# PPQ1 – Serine/threonine-protein phosphatase PPQ, Saccharomyces cerevisiae

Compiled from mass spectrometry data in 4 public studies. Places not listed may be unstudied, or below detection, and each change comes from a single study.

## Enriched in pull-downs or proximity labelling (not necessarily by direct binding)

- microcystin-LR beads (exponentially growing cells) vs empty beads, in pull-downs from Saccharomyces cerevisiae cell lysates: quantified only in MCLR exponential (n=3)

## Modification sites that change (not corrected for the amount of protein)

- S195 phosphorylation (P32945): nocodazole mitotic arrest (90 min) vs early S-phase (30 min) after release from G1, in W303 Saccharomyces cerevisiae cells synchronized in G1 with alpha factor and released: 1.7× lower (n=3)
- S202 phosphorylation (P32945): rapamycin for 1 h vs untreated, in npr1 deletion cells, in Saccharomyces cerevisiae cells grown in synthetic dextrose complete medium: 2.6× lower (n=3)
- S207 phosphorylation (P32945): rapamycin for 1 h vs untreated, in npr1 deletion cells, in Saccharomyces cerevisiae cells grown in synthetic dextrose complete medium: 2.5× lower (n=3)
- S207 phosphorylation (P32945): nitrogen starvation vs exponential growth, wild type, in Saccharomyces cerevisiae wild-type cells grown in synthetic dextrose complete medium: 9.2× lower (n=6)
- S211 phosphorylation (P32945): nitrogen starvation vs exponential growth, wild type, in Saccharomyces cerevisiae wild-type cells grown in synthetic dextrose complete medium: 6.8× lower (n=6)